**COPZ1, Coatomer subunit zeta in Felis catus**

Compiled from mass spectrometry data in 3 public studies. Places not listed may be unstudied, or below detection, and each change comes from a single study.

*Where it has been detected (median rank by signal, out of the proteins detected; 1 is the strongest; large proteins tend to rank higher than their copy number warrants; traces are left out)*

oocytes  rank 770 of 3200 (1 study)
blood serum  rank 1100 of 1600 (1 study)
renal cortex  rank 1500 of 2600 (1 study)